== APEX2 proximity labelling of ULK1 versus APEX2 alone in human HEK293 cells treated with control siRNA (rows 1–250 of 1000) ==

ULK1 is the kinase that starts autophagy, working in a complex with ATG13, ATG101 and FIP200. HEK293 Flp-In T-REx cells carried a doxycycline-inducible APEX2 peroxidase fused to two FKBP domains, either alone or joined to ULK1. A mitochondrial outer-membrane FRB anchor lets a rapalog tether these constructs to mitochondria. After a brief hydrogen peroxide pulse in the presence of biotin-phenol, nearby proteins were biotinylated, captured on streptavidin and compared between the ULK1 fusion and APEX2 alone.

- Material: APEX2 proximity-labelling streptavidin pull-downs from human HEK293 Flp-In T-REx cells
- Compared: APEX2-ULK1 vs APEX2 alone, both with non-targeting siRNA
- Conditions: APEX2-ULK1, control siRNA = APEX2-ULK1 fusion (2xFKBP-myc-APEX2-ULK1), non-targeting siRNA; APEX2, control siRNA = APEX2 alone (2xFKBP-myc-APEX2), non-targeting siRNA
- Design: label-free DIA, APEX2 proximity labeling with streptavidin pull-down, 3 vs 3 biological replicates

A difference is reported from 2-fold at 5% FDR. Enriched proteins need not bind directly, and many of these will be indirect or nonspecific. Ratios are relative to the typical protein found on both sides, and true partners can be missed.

Of 5992 proteins compared, 1000 were enriched.

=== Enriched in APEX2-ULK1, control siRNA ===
- NENF [Q9UMX5]  26×, 3/3 agree, q=8e-07
- IFFO2 [Q5TF58]  23×, 3/3 agree, q=7e-06
- ULK1 [O75385]  20×, 3/3 agree, q=2e-06
- TRO [Q12816]  16×, 3/3 agree, q=8e-06
- GK [P32189]  14×, 3/3 agree, q=3e-06
- ATG13 [O75143]  9.3×, 3/3 agree, q=8e-07
- PJA1 [Q8NG27]  8.4×, 3/3 agree, q=1e-05
- CAP2 [P40123]  8.4×, 3/3 agree, q=1e-05
- RMI2 [Q96E14]  8.4×, 3/3 agree, q=0.0002
- RPL37 [P61927]  7.7×, 3/3 agree, q=8e-06
- UGP2 [Q16851]  7.5×, 3/3 agree, q=7e-06
- VPS50 [Q96JG6]  7.3×, 3/3 agree, q=3e-06
- MTX2 [O75431]  6.9×, 3/3 agree, q=4e-05
- CLIP1 [P30622]  6.9×, 3/3 agree, q=3e-05
- GPAM [Q9HCL2]  6.6×, 3/3 agree, q=2e-05
- VDAC2 [P45880]  6.6×, 3/3 agree, q=5e-06
- ZZEF1 [O43149]  6.6×, 3/3 agree, q=8e-05
- GMPR [P36959]  6.6×, 3/3 agree, q=3e-05
- STIL [Q15468]  6.5×, 3/3 agree, q=8e-07
- AMOTL2 [Q9Y2J4]  6.5×, 3/3 agree, q=3e-06
- ZNRD2 [O60232]  6.5×, 3/3 agree, q=9e-07
- IFRD1 [O00458]  6.5×, 3/3 agree, q=4e-06
- SAMM50 [Q9Y512]  6.4×, 3/3 agree, q=3e-06
- LDAH [Q9H6V9]  6.4×, 3/3 agree, q=0.0003
- VDAC3 [Q9Y277]  6.4×, 3/3 agree, q=7e-06
- IFFO1 [Q0D2I5]  6.2×, 3/3 agree, q=8e-07
- YOD1 [Q5VVQ6]  6.1×, 3/3 agree, q=4e-05
- SARM1 [Q6SZW1]  6.1×, 3/3 agree, q=6e-05
- SYBU [Q9NX95]  6×, 3/3 agree, q=3e-06
- DNAJC11 [Q9NVH1]  6×, 3/3 agree, q=3e-06
- FHIP2A [Q5W0V3]  6×, 3/3 agree, q=3e-06
- CLTA [P09496]  5.8×, 3/3 agree, q=3e-06
- TAX1BP1 [Q86VP1]  5.8×, 3/3 agree, q=8e-07
- TUBGCP5 [Q96RT8]  5.8×, 3/3 agree, q=4e-05
- KIF5A [Q12840]  5.8×, 3/3 agree, q=2e-05
- ATG101 [Q9BSB4]  5.7×, 3/3 agree, q=7e-06
- PHGDH [O43175]  5.7×, 3/3 agree, q=9e-07
- TPD52L2 [O43399]  5.5×, 3/3 agree, q=1e-06
- MTX3 [Q5HYI7]  5.5×, 3/3 agree, q=1e-06
- CSRP1 [P21291]  5.5×, 3/3 agree, q=1e-05
- EPRS1 [P07814]  5.4×, 3/3 agree, q=1e-06
- TUBA8 [Q9NY65]  5.3×, 3/3 agree, q=0.03
- GCN1 [Q92616]  5.3×, 3/3 agree, q=8e-07
- FEM1B [Q9UK73]  5.3×, 3/3 agree, q=2e-05
- XPNPEP1 [Q9NQW7]  5.3×, 3/3 agree, q=3e-06
- MUL1 [Q969V5]  5.2×, 3/3 agree, q=2e-06
- GYG1 [P46976]  5.1×, 3/3 agree, q=2e-05
- PHKB [Q93100]  5.1×, 3/3 agree, q=9e-05
- KLC4 [Q9NSK0]  5.1×, 3/3 agree, q=2e-06
- UBR4 [Q5T4S7]  5×, 3/3 agree, q=8e-07
- PPP2R1B [P30154]  5×, 3/3 agree, q=4e-05
- IMMT [Q16891]  5×, 3/3 agree, q=2e-05
- CLTB [P09497]  5×, 3/3 agree, q=2e-05
- PCCA [P05165]  5×, 3/3 agree, q=7e-05
- KIF11 [P52732]  4.9×, 3/3 agree, q=9e-07
- NCKAP5L [Q9HCH0]  4.9×, 3/3 agree, q=2e-06
- DYNC1LI1 [Q9Y6G9]  4.9×, 3/3 agree, q=2e-06
- TOMM40 [O96008]  4.8×, 3/3 agree, q=3e-05
- PAAF1 [Q9BRP4]  4.8×, 3/3 agree, q=0.001
- BLZF1 [Q9H2G9]  4.8×, 3/3 agree, q=4e-05
- ANXA5 [P08758]  4.8×, 3/3 agree, q=0.0002
- ACSL1 [P33121]  4.8×, 3/3 agree, q=3e-06
- FBXL20 [Q96IG2]  4.7×, 3/3 agree, q=6e-05
- MYO5C [Q9NQX4]  4.7×, 3/3 agree, q=0.005
- IARS1 [P41252]  4.7×, 3/3 agree, q=3e-06
- HECTD3 [Q5T447]  4.7×, 3/3 agree, q=3e-05
- KLC1 [Q07866]  4.7×, 3/3 agree, q=1e-06
- NDUFA10 [O95299]  4.7×, 3/3 agree, q=7e-05
- TOP2B [Q02880]  4.7×, 3/3 agree, q=0.02
- HSP90AB4P [Q58FF6]  4.6×, 3/3 agree, q=3e-06
- TNFAIP3 [P21580]  4.6×, 3/3 agree, q=4e-05
- AARS1 [P49588]  4.6×, 3/3 agree, q=8e-07
- FASN [P49327]  4.5×, 3/3 agree, q=3e-06
- MTOR [P42345]  4.5×, 3/3 agree, q=1e-05
- CAP1 [Q01518]  4.5×, 3/3 agree, q=8e-07
- RARS1 [P54136]  4.5×, 3/3 agree, q=2e-06
- DARS1 [P14868]  4.5×, 3/3 agree, q=3e-06
- WDCP [Q9H6R7]  4.5×, 3/3 agree, q=2e-05
- UTP6 [Q9NYH9]  4.5×, 3/3 agree, q=4e-05
- QARS1 [P47897]  4.5×, 3/3 agree, q=4e-06
- TSC1 [Q92574]  4.4×, 3/3 agree, q=8e-07
- HK2 [P52789]  4.4×, 3/3 agree, q=1e-06
- RB1CC1 [Q8TDY2]  4.4×, 3/3 agree, q=1e-05
- BTRC [Q9Y297]  4.4×, 3/3 agree, q=8e-06
- ZSWIM8 [A7E2V4]  4.4×, 3/3 agree, q=3e-06
- ACLY [P53396]  4.4×, 3/3 agree, q=2e-06
- HSP90AA1 [P07900]  4.4×, 3/3 agree, q=1e-06
- CIP2A [Q8TCG1]  4.4×, 3/3 agree, q=7e-06
- HERC1 [Q15751]  4.3×, 3/3 agree, q=2e-06
- VPS13C [Q709C8]  4.3×, 3/3 agree, q=2e-06
- MCL1 [Q07820]  4.3×, 3/3 agree, q=2e-05
- GFPT1 [Q06210]  4.3×, 3/3 agree, q=1e-06
- NES [P48681]  4.3×, 3/3 agree, q=4e-05
- GARS1 [P41250]  4.3×, 3/3 agree, q=1e-06
- THADA [Q6YHU6]  4.3×, 3/3 agree, q=2e-05
- EEF1E1 [O43324]  4.2×, 3/3 agree, q=9e-06
- TTI2 [Q6NXR4]  4.2×, 3/3 agree, q=6e-05
- ARFGEF1 [Q9Y6D6]  4.2×, 3/3 agree, q=6e-05
- TRIM4 [Q9C037]  4.2×, 3/3 agree, q=2e-06
- RICTOR [Q6R327]  4.2×, 3/3 agree, q=2e-05
- CAD [P27708]  4.2×, 3/3 agree, q=6e-06
- TARS1 [P26639]  4.2×, 3/3 agree, q=2e-06
- IMPDH2 [P12268]  4.2×, 3/3 agree, q=8e-07
- SCRN1 [Q12765]  4.1×, 3/3 agree, q=2e-05
- IMPDH1 [P20839]  4.1×, 3/3 agree, q=3e-06
- BLTP3A [Q6BDS2]  4.1×, 3/3 agree, q=3e-05
- ANKRD40 [Q6AI12]  4.1×, 3/3 agree, q=3e-06
- RPL9 [P32969]  4.1×, 3/3 agree, q=5e-06
- LAP3 [P28838]  4.1×, 3/3 agree, q=3e-06
- VPS33B [Q9H267]  4.1×, 3/3 agree, q=2e-06
- WDR91 [A4D1P6]  4.1×, 3/3 agree, q=2e-06
- DYNC1H1 [Q14204]  4.1×, 3/3 agree, q=3e-06
- HSP90AB1 [P08238]  4.1×, 3/3 agree, q=1e-06
- RAB3GAP2 [Q9H2M9]  4.1×, 3/3 agree, q=1e-06
- WDR37 [Q9Y2I8]  4.1×, 3/3 agree, q=2e-05
- MON2 [Q7Z3U7]  4.1×, 3/3 agree, q=5e-06
- COG5 [Q9UP83]  4.1×, 3/3 agree, q=3e-05
- CKB [P12277]  4×, 3/3 agree, q=8e-06
- ARAF [P10398]  4×, 3/3 agree, q=3e-05
- CCHCR1 [Q8TD31]  4×, 3/3 agree, q=8e-06
- ARHGEF7 [Q14155]  4×, 3/3 agree, q=1e-05
- TPD52L1 [Q16890]  4×, 3/3 agree, q=4e-06
- TSC22D1 [Q15714]  4×, 3/3 agree, q=2e-05
- GABARAPL2 [P60520]  4×, 3/3 agree, q=4e-06
- AIMP1 [Q12904]  4×, 3/3 agree, q=4e-06
- TSC22D2 [O75157]  4×, 3/3 agree, q=3e-05
- EIPR1 [Q53HC9]  4×, 3/3 agree, q=7e-05
- TBC1D17 [Q9HA65]  3.9×, 3/3 agree, q=2e-05
- SPAG9 [O60271]  3.9×, 3/3 agree, q=1e-06
- EXOC6 [Q8TAG9]  3.9×, 3/3 agree, q=4e-05
- KIF5B [P33176]  3.9×, 3/3 agree, q=1e-06
- RAB3GAP1 [Q15042]  3.9×, 3/3 agree, q=2e-06
- PFKL [P17858]  3.9×, 3/3 agree, q=2e-05
- RELCH [Q9P260]  3.9×, 3/3 agree, q=7e-06
- EXOC3 [O60645]  3.9×, 3/3 agree, q=0.0007
- CTPS1 [P17812]  3.9×, 3/3 agree, q=2e-06
- FYCO1 [Q9BQS8]  3.9×, 3/3 agree, q=6e-06
- CYB5R4 [Q7L1T6]  3.9×, 2/2 agree, q=0.0004
- ACACA [Q13085]  3.9×, 3/3 agree, q=3e-06
- RBCK1 [Q9BYM8]  3.9×, 3/3 agree, q=9e-06
- ARFIP1 [P53367]  3.8×, 3/3 agree, q=8e-05
- TOMM70 [O94826]  3.8×, 3/3 agree, q=2e-05
- DNPEP [Q9ULA0]  3.8×, 3/3 agree, q=8e-06
- ZFYVE1 [Q9HBF4]  3.8×, 3/3 agree, q=3e-06
- USP9X [Q93008]  3.8×, 3/3 agree, q=1e-06
- AP4E1 [Q9UPM8]  3.8×, 3/3 agree, q=5e-06
- SMYD2 [Q9NRG4]  3.8×, 3/3 agree, q=0.002
- TUBGCP2 [Q9BSJ2]  3.8×, 3/3 agree, q=2e-05
- GAN [Q9H2C0]  3.8×, 3/3 agree, q=0.0002
- WDR74 [Q6RFH5]  3.8×, 3/3 agree, q=0.001
- RHBDD2 [Q6NTF9]  3.8×, 3/3 agree, q=0.0004
- TUBGCP3 [Q96CW5]  3.8×, 3/3 agree, q=7e-06
- EXOC7 [Q9UPT5]  3.8×, 3/3 agree, q=1e-05
- SACS [Q9NZJ4]  3.8×, 3/3 agree, q=2e-05
- ECPAS [Q5VYK3]  3.8×, 3/3 agree, q=4e-06
- CEP128 [Q6ZU80]  3.7×, 3/3 agree, q=1e-05
- VPS35L [Q7Z3J2]  3.7×, 3/3 agree, q=0.0001
- ARFGEF2 [Q9Y6D5]  3.7×, 3/3 agree, q=3e-05
- RABEP1 [Q15276]  3.7×, 3/3 agree, q=1e-06
- TSC22D4 [Q9Y3Q8]  3.7×, 3/3 agree, q=1e-06
- RABEPK [Q7Z6M1]  3.7×, 3/3 agree, q=0.0001
- GAPVD1 [Q14C86]  3.7×, 3/3 agree, q=4e-06
- ARHGAP1 [Q07960]  3.7×, 3/3 agree, q=3e-06
- FADS2 [O95864]  3.7×, 3/3 agree, q=3e-05
- LDHB [P07195]  3.7×, 3/3 agree, q=7e-06
- ARGLU1 [Q9NWB6]  3.7×, 3/3 agree, q=6e-06
- VCL [P18206]  3.7×, 3/3 agree, q=9e-07
- TOMM22 [Q9NS69]  3.7×, 3/3 agree, q=0.0001
- ACTR1A [P61163]  3.7×, 3/3 agree, q=4e-06
- ERLIN1 [O75477]  3.6×, 3/3 agree, q=1e-05
- PLEC [Q15149]  3.6×, 3/3 agree, q=1e-06
- BNIP2 [Q12982]  3.6×, 3/3 agree, q=9e-06
- NT5C3B [Q969T7]  3.6×, 3/3 agree, q=7e-06
- MCUB [Q9NWR8]  3.6×, 3/3 agree, q=0.0003
- IFT70A [Q86WT1]  3.6×, 3/3 agree, q=0.0001
- ARMCX3 [Q9UH62]  3.6×, 3/3 agree, q=0.0002
- DCLK2 [Q8N568]  3.6×, 3/3 agree, q=0.0006
- MTCH2 [Q9Y6C9]  3.6×, 3/3 agree, q=2e-05
- NRBF2 [Q96F24]  3.6×, 3/3 agree, q=0.0002
- PRPSAP1 [Q14558]  3.6×, 3/3 agree, q=0.0007
- TRIM36 [Q9NQ86]  3.6×, 3/3 agree, q=5e-05
- DNM1L [O00429]  3.6×, 3/3 agree, q=4e-06
- ELP1 [O95163]  3.6×, 3/3 agree, q=3e-06
- CEBPB [P17676]  3.6×, 3/3 agree, q=3e-06
- ZW10 [O43264]  3.6×, 3/3 agree, q=2e-05
- AMPD2 [Q01433]  3.5×, 3/3 agree, q=2e-06
- RPS11 [P62280]  3.5×, 3/3 agree, q=2e-05
- SH3BGRL [O75368]  3.5×, 3/3 agree, q=0.0005
- TMEM263 [Q8WUH6]  3.5×, 3/3 agree, q=2e-05
- PPM1B [O75688]  3.5×, 3/3 agree, q=4e-05
- KLC2 [Q9H0B6]  3.5×, 3/3 agree, q=3e-06
- PAIP2B [Q9ULR5]  3.5×, 3/3 agree, q=0.0002
- PFKP [Q01813]  3.5×, 3/3 agree, q=4e-06
- IDH1 [O75874]  3.5×, 3/3 agree, q=3e-06

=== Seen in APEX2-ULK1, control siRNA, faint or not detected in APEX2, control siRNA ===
- PTGS2 [P35354]  3/3 replicates
- ATP9A [O75110]  3/3 replicates
- KBTBD11 [O94819]  3/3 replicates
- DENND5B [Q6ZUT9]  3/3 replicates
- GMPR2 [Q9P2T1]  3/3 replicates
- CNTROB [Q8N137]  3/3 replicates
- RABGGTA [Q92696]  3/3 replicates
- SESN2 [P58004]  3/3 replicates
- ADH5 [P11766]  3/3 replicates
- IPO11 [Q9UI26]  3/3 replicates
- RPF1 [Q9H9Y2]  3/3 replicates
- ATG2A [Q2TAZ0]  3/3 replicates
- CFAP410 [O43822]  3/3 replicates
- BDH2 [Q9BUT1]  3/3 replicates
- APEH [P13798]  3/3 replicates
- CEP295 [Q9C0D2]  3/3 replicates
- PIR [O00625]  3/3 replicates
- HDAC6 [Q9UBN7]  3/3 replicates
- CCDC120 [Q96HB5]  3/3 replicates
- ICA1 [Q05084]  3/3 replicates
- RUNDC1 [Q96C34]  3/3 replicates
- ZBED3 [Q96IU2]  3/3 replicates
- GLRX [P35754]  3/3 replicates
- CCDC127 [Q96BQ5]  3/3 replicates
- TTPAL [Q9BTX7]  3/3 replicates
- PPP1R15A [O75807]  3/3 replicates
- LPIN2 [Q92539]  3/3 replicates
- CCDC15 [Q0P6D6]  3/3 replicates
- GAS8 [O95995]  3/3 replicates
- SOWAHC [Q53LP3]  3/3 replicates
- GGPS1 [O95749]  3/3 replicates
- AKNA [Q7Z591]  3/3 replicates
- TPCN1 [Q9ULQ1]  3/3 replicates
- APOBEC3F [Q8IUX4]  3/3 replicates
- CPLANE1 [Q9H799]  3/3 replicates
- NADSYN1 [Q6IA69]  3/3 replicates
- MARCHF7 [Q9H992]  3/3 replicates
- CEP250 [Q9BV73]  3/3 replicates
- MTRR [Q9UBK8]  3/3 replicates
- IFIT3 [O14879]  3/3 replicates
- RSF1 [Q96T23]  3/3 replicates
- GABARAP [O95166]  3/3 replicates
- KLC3 [Q6P597]  3/3 replicates
- CEP95 [Q96GE4]  3/3 replicates
- RBBP9 [O75884]  3/3 replicates
- GMPPA [Q96IJ6]  3/3 replicates
- PSPH [P78330]  3/3 replicates
- KSR1 [Q8IVT5]  3/3 replicates
- CLIP2 [Q9UDT6]  3/3 replicates
- COG2 [Q14746]  3/3 replicates
- KCMF1 [Q9P0J7]  3/3 replicates
- PLK4 [O00444]  3/3 replicates
- KIF16B [Q96L93]  3/3 replicates
- ITFG2 [Q969R8]  3/3 replicates
- WDTC1 [Q8N5D0]  3/3 replicates
- PFKFB2 [O60825]  3/3 replicates

Besides ULK1 itself, which is part of the bait, the ULK1-complex subunit ATG13 and the lipid-transfer protein ATG2A are enriched with the fusion. Outer mitochondrial membrane proteins such as VDAC2, MTX2, SAMM50 and GPAM also rise, as expected if the fusion sits at mitochondria. The study does not state whether the rapalog was given to every sample.